== Equus caballus PSMF1, Proteasome inhibitor PI31 subunit [ENSECAP00000021490] ==

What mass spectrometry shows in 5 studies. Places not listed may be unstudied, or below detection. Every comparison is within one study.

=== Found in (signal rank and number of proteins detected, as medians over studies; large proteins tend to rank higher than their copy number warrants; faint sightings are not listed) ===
- superficial digital flexor tendon | #890 of 4600 (1 study)
- deep digital flexor tendon | #880 of 3900 (1 study)
- common digital extensor tendon | #940 of 3800 (1 study)
- articular cartilage | #1100 of 3000 (1 study)
- left ventricle | #1500 of 4500 (1 study)
- right ventricle | #1700 of 4600 (1 study)
- right atrium | #1800 of 3900 (2 studies, 1700 to 1900)
- left atrium | #1700 of 3100 (3 studies, 1500 to 1700)